Herc1 (HECT-type E3 ubiquitin transferase) in Mus musculus

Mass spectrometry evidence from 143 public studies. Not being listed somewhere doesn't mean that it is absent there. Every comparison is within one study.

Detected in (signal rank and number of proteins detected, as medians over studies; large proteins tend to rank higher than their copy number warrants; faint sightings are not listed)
cortico-hippocampal neurons  #220 of 4000 (1 study)
MH22a cells  #280 of 6300 (1 study)
reticulocytes  #200 of 2000 (1 study)
calvaria  #620 of 4600 (1 study)
femur  #790 of 6200 (1 study)
forearm bone  #810 of 6400 (1 study)
pelvis  #830 of 6100 (1 study)
Th17 cells  #1100 of 6000 (1 study)
B cells  #1400 of 7100 (2 studies, 750 to 2000)
thalamus  #1700 of 8800 (1 study)
MIN6 cells  #2200 of 8300 (1 study)
cortex  #1600 of 4200 (1 study)
cortical neurons  #2000 of 6000 (5 studies, 470 to 2300)
midbrain  #1900 of 5100 (1 study)
induced regulatory T cells  #1700 of 3800 (1 study)
ML-1 cells  #2300 of 7000 (1 study)
anterior presomitic mesoderm  #2400 of 7500 (1 study)
somites  #2400 of 7500 (1 study)
bone marrow  #2400 of 7600 (2 studies, 2000 to 2900)
IMG microglial cells  #2600 of 8100 (1 study)
NSC-34 cells  #2300 of 6300 (1 study)
hippocampal neurons  #2600 of 7300 (2 studies, 2300 to 2900)
posterior presomitic mesoderm  #2600 of 7400 (1 study)
brain  #2400 of 6000 (20 studies, middle half 1700 to 3700)
prefrontal cortex  #2500 of 6200 (3 studies, 2000 to 2500)
proximal colon  #2500 of 5900 (1 study)
distal colon  #2600 of 6000 (1 study)
ileum  #2600 of 6100 (1 study)
Th2 cells  #2900 of 7200 (2 studies, 2500 to 3300)
primary neurons  #3200 of 9200 (1 study)
embryonic fibroblasts  #2900 of 7300 (4 studies, 2600 to 4200)
hypothalamus  #2900 of 6700 (2 studies, 1200 to 4600)
gonadal white adipocytes  #3100 of 7600 (1 study)
blood progenitor cells  #3200 of 8300 (1 study)
brown adipose tissue  #2200 of 3600 (2 studies, 1700 to 2600)
mini-oocytes  #2900 of 6000 (1 study)
N9 microglia  #3000 of 6300 (1 study)
kidney  #3100 of 6800 (4 studies, 1900 to 4600)
quadriceps muscle  #2100 of 3100 (1 study)
CD8+ T cells  #3100 of 6800 (3 studies, 1300 to 3800)
neocortex  #2800 of 5100 (1 study)
cerebral cortex  #3200 of 6700 (4 studies, 980 to 4700)
full-grown oocytes  #2500 of 4200 (1 study)
lung  #3200 of 6800 (2 studies, 1900 to 4500)
lymph node T cells  #3300 of 7000 (1 study)
cortical astrocytes  #3300 of 6500 (1 study)
liver  #3300 of 6500 (15 studies, middle half 2400 to 4400)
primary myoblasts  #3100 of 6000 (1 study)
testis  #3300 of 6600 (4 studies, 490 to 5000)
hippocampus  #3300 of 6600 (9 studies, middle half 1800 to 3900)
Ba/F3 cells  #3000 of 5300 (2 studies, 2800 to 3200)
heart left ventricle  #3000 of 5100 (1 study)
embryonic stem cells  #3500 of 7200 (2 studies, 2200 to 4900)
cortical cultures (Mus musculus with Human alphaherpesvirus 1)  #2700 of 4100 (1 study)
spleen  #3400 of 6600 (5 studies, 75 to 5000)
CGR8 cells  #3300 of 6000 (1 study)
striatum  #3500 of 6500 (3 studies, 1800 to 4000)
cultured hippocampal neurons  #2900 of 4400 (1 study)
glomeruli  #4300 of 9700 (1 study)
cortical cultures  #2900 of 4200 (1 study)
spermatogonia  #3100 of 4600 (1 study)
spinal cord neural stem cells  #3300 of 5400 (1 study)
soleus muscle  #3300 of 5100 (2 studies, 3200 to 3300)
pancreatic islets  #3900 of 7200 (2 studies, 3400 to 4400)
podocytes  #4000 of 7400 (1 study)
cerebellum  #3800 of 6700 (2 studies, 3700 to 3900)
activated B cells  #4100 of 7800 (2 studies, 3300 to 4900)
retina  #3600 of 5800 (1 study)
pancreas  #4200 of 7900 (1 study)
CD4+ T cells  #4100 of 7100 (3 studies, 3800 to 4300)
cytotoxic T cells  #4000 of 6600 (1 study)
embryo  #3800 of 5700 (1 study)
preosteoclasts  #3800 of 5600 (1 study)
blood myeloid cells  #4000 of 6000 (1 study)
head  #4000 of 5800 (1 study)
forebrain  #4600 of 7600 (1 study)
adipose tissue  #4300 of 6500 (1 study)
T cells  #4200 of 6100 (1 study)
pluripotent stem cells  #4600 of 7000 (1 study)
mast cells  #4500 of 6600 (1 study)
stomach  #4700 of 7100 (1 study)
colon  #5000 of 7500 (1 study)
kidney glomerulus  #5400 of 8800 (1 study)
large intestine  #4900 of 7300 (1 study)
NIH-3T3 cells  #4800 of 6800 (1 study)
C2C12 cells  #5000 of 7200 (1 study)
hepatoma cells  #5900 of 8600 (1 study)

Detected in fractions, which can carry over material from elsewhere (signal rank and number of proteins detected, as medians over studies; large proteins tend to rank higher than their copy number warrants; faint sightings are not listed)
neocortex, 80S ribosomes  #360 of 2200 (1 study)
cerebral cortex, synaptoneurosomes  #1100 of 8600 (1 study)

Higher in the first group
CD19+ B cells sorted from lymph nodes of adult C57BL/6 mice | LPS and IL-4 (24 h) vs naive | 3.3-fold (n=3)
splenic CD23+ B cells from mice, purified and stimulated in vitro | TLR9 ligand added vs none, in wild-type B cells stimulated with anti-IgM and anti-CD40 | 1.4-fold (n=4)
splenic CD23+ B cells from mice, purified and stimulated in vitro | TLR9 ligand added vs none, in Rock1 knockout B cells stimulated with anti-IgM and anti-CD40 | 1.4-fold (n=4)
CD8+ T cells from wild-type mice | CD3/CD28 stimulation for 48 h vs not stimulated, Foxk1 knockout | 2.4-fold (n=4)
mouse embryonic fibroblasts and early iPSC colonies during reprogramming with Yamanaka factors | day 3 vs day 0 of reprogramming, wild-type | 1.9-fold (n=3)
mouse E14Tg2a embryonic stem cells | epiblast-like stem cells (72 h) vs 2iL ground state | 1.5-fold (n=3)
mouse E14Tg2a embryonic stem cells | 2iL to serum/LIF for 3 days vs 2iL | 1.7-fold (n=3)
mouse E14Tg2a embryonic stem cells | 2iL to serum/LIF for 7 days vs 2iL | 1.9-fold (n=3)

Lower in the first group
B cells purified from lymph nodes of adult C57BL/6 mice | anti-CD40 (40 h) vs naive | 7-fold (n=3)
B cells purified from lymph nodes of adult C57BL/6 mice | anti-CD40 + IL-4 (40 h) vs naive | 2.1-fold (n=3)
B cells purified from lymph nodes of adult C57BL/6 mice | anti-IgM (40 h) vs naive | 2.7-fold (n=3)
B cells purified from lymph nodes of adult C57BL/6 mice | anti-IgM + anti-CD40 (40 h) vs naive | 2-fold (n=3); this study has 2 more such comparisons
mouse Ba/F3 cells expressing FLT3-ITD with the insertion in the juxtamembrane domain | quizartinib (24 h) vs untreated | 1.5-fold (n=4)
mouse embryonic fibroblasts and early iPSC colonies during reprogramming with Yamanaka factors | CYLD-deficient vs wild-type, day 3 of reprogramming | 1.9-fold (n=3)
mouse embryonic fibroblasts and early iPSC colonies during reprogramming with Yamanaka factors | CYLD-deficient vs wild-type, day 4 of reprogramming | 1.5-fold (n=3)
cultured primary mouse mast cells | IgE and IL-4 vs untreated | 1.6-fold (n=4)
spleen of C57BL/6J mice | 4 weeks vs 1 week of age | 1.9-fold (n=10)
spleen of C57BL/6J mice | 8 weeks vs 4 weeks of age | 1.9-fold (n=10)
splenic B cells from adult C57BL/6J mice | fluvastatin pre-treatment vs none, both LPS + IL-4 in normal medium | 2-fold (n=4)

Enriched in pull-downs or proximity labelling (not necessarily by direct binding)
anti-14-3-3θ pull-downs from cortex of 3-month-old mice vs rabbit IgG control pull-downs from cortex of 3-month-old mice | anti-14-3-3θ pull-down vs rabbit IgG pull-down in Cre control mice | 15-fold (n=12)
anti-FLAG pull-downs from Eif4a2-knockout mouse embryonic stem cells | FLAG-Eif4a2 PTC pull-down vs empty FLAG vector | 3.2-fold (n=3)

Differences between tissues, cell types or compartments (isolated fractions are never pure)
Mus musculus | kidney vs brain | 1.6-fold lower (n=2)
Mus musculus | liver vs brain | 1.6-fold lower (n=2)
Mus musculus | liver vs brain | 1.4-fold lower (n=2)

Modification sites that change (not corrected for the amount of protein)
S1342 phosphorylation (E9PZP8): ULK1/ULK2 double knockout mouse embryonic fibroblasts | human ULK1 re-expression vs vector control, both starved in HBSS | 2-fold higher (n=5)
S1406 phosphorylation (E9PZP8): 3T3-L1 adipocytes differentiated in culture from fibroblasts | insulin stimulation vs no insulin, both untreated | quantified only in control insulin (n=4)
S1406 phosphorylation (E9PZP8): mouse 3T3-L1 adipocytes differentiated in culture | insulin (100 nM, 10 min) vs no insulin, in control cells | 24-fold higher (n=6)
S1406 phosphorylation (E9PZP8): mouse 3T3-L1 adipocytes differentiated in culture | insulin (100 nM, 10 min) vs no insulin, in MPQ-treated cells | 20-fold higher (n=4)
S1406 phosphorylation (E9PZP8): cultured hippocampal neurons from mouse embryos (DIV21) | high KCl (56 mM, 5 min) vs low KCl (5.6 mM, 5 min) | 2.1-fold lower (n=4)
S1410 phosphorylation (E9PZP8): cultured hippocampal neurons from mouse embryos (DIV21) | high KCl (56 mM, 5 min) vs low KCl (5.6 mM, 5 min) | 1.7-fold lower (n=4)
S1428 phosphorylation (E9PZP8): mouse Ba/F3 pro-B cells expressing JAK2 | ruxolitinib and EPO vs EPO alone, wild-type JAK2 | 1.7-fold higher (n=4)
S1489 phosphorylation (E9PZP8): mouse embryonic stem cells (E14TG2a) differentiated towards epiblast-like cells | 72 h of epiblast-like cell induction vs untreated | quantified only in 0 min (n=4)
S1491 phosphorylation (E9PZP8): 3T3-L1 adipocytes differentiated in culture from fibroblasts | BCNU and auranofin (2 h) vs untreated, both without insulin | 1.8-fold higher (n=4)
S1491 phosphorylation (E9PZP8): mouse 3T3-L1 adipocytes differentiated in culture | chronic insulin vs untreated, both insulin-stimulated | 1.9-fold lower (n=4)
S1491 phosphorylation (E9PZP8): mouse 3T3-L1 adipocytes differentiated in culture | antimycin A vs untreated, both insulin-stimulated | 1.6-fold higher (n=4)
S1491 phosphorylation (E9PZP8): mouse Ba/F3 pro-B cells expressing JAK2 | JAK2 V617F vs wild-type JAK2, both untreated | 2.4-fold lower (n=4)
S1491 phosphorylation (E9PZP8): mouse Ba/F3 pro-B cells expressing JAK2 | ruxolitinib and EPO vs EPO alone, wild-type JAK2 | 3.1-fold lower (n=4)
S1491 phosphorylation (E9PZP8): quiescent primary lung fibroblasts from mice, grown to confluence in culture | 32 °C vs 37 °C, both in 350 mOsm/l medium | 1.9-fold lower (n=2)
S1510 phosphorylation (E9PZP8): ULK1/ULK2 double knockout mouse embryonic fibroblasts | HBSS starvation (1 h) vs fed DMEM, in ULK1-re-expressing cells | 1.5-fold higher (n=5)
S1512 phosphorylation (E9PZP8): mouse 3T3-L1 adipocytes differentiated in culture | chronic insulin vs untreated, both insulin-stimulated | 3.6-fold lower (n=4)
S1521 phosphorylation (E9PZP8): mouse Ba/F3 pro-B cells expressing JAK2 | ruxolitinib and EPO vs EPO alone, wild-type JAK2 | 1.6-fold higher (n=4)
S2420 phosphorylation (E9PZP8): hippocampus of adult male C57BL/6N mice | pilocarpine-induced status epilepticus vs mock treatment, both 4 h after, diazepam given to both | 1.6-fold higher (n=4)
S2543 phosphorylation (E9PZP8): ULK1/ULK2 double knockout mouse embryonic fibroblasts | HBSS starvation (1 h) vs fed DMEM, in ULK1-re-expressing cells | 1.7-fold higher (n=5)
S2576 phosphorylation (E9PZP8): ULK1/ULK2 double knockout mouse embryonic fibroblasts | HBSS starvation (1 h) vs fed DMEM, in ULK1-re-expressing cells | 2.5-fold higher (n=5)
S2718 phosphorylation (E9PZP8): 3T3-L1 adipocytes differentiated in culture from fibroblasts | insulin stimulation vs no insulin, both untreated | 1.8-fold lower (n=4)
S2718 phosphorylation (E9PZP8): mouse Ba/F3 cells expressing FLT3-ITD with the insertion in the juxtamembrane domain | quizartinib (1.5 h) vs untreated | 3.2-fold higher (n=4)
S2718 phosphorylation (E9PZP8): Erk1-knockout, Erk2-null mouse embryonic stem cells expressing analogue-sensitive Erk2 Q103A and inducible cRAF-ErT2 | 4OHT induction of cRAF-ErT2 (2 h) vs non-induced, both with DMSO | 3.3-fold higher (n=3)
S2718 phosphorylation (E9PZP8): Erk1-knockout, Erk2-null mouse embryonic stem cells expressing analogue-sensitive Erk2 Q103A and inducible cRAF-ErT2 | 1-NM-PP1 vs DMSO pretreatment, both with 4OHT induction | 2.5-fold lower (n=3)
S2718 phosphorylation (E9PZP8): muscle bundles of mice | compound 258 (30 min) vs vehicle (30 min) | 4-fold higher (n=5)
S2721 phosphorylation (E9PZP8): Erk1-knockout, Erk2-null mouse embryonic stem cells expressing analogue-sensitive Erk2 Q103A and inducible cRAF-ErT2 | 4OHT induction of cRAF-ErT2 (2 h) vs non-induced, both with DMSO | 1.4-fold higher (n=3)
S2721 phosphorylation (E9PZP8): Erk1-knockout, Erk2-null mouse embryonic stem cells expressing analogue-sensitive Erk2 Q103A and inducible cRAF-ErT2 | 1-NM-PP1 vs DMSO pretreatment, both with 4OHT induction | 1.6-fold lower (n=3)
S2724 phosphorylation (E9PZP8): Erk1-knockout, Erk2-null mouse embryonic stem cells expressing analogue-sensitive Erk2 Q103A and inducible cRAF-ErT2 | 4OHT induction of cRAF-ErT2 (2 h) vs non-induced, both with DMSO | 4.5-fold higher (n=3)
S2724 phosphorylation (E9PZP8): Erk1-knockout, Erk2-null mouse embryonic stem cells expressing analogue-sensitive Erk2 Q103A and inducible cRAF-ErT2 | 1-NM-PP1 vs DMSO pretreatment, both with 4OHT induction | 2.6-fold lower (n=3)
T1429 phosphorylation (E9PZP8): mouse 3T3-L1 adipocytes differentiated in culture | TNF vs untreated, both unstimulated | 2.1-fold lower (n=4)
T2720 phosphorylation (E9PZP8): ULK1/ULK2 double knockout mouse embryonic fibroblasts | HBSS starvation (1 h) vs fed DMEM, in ULK1-re-expressing cells | 1.7-fold higher (n=5)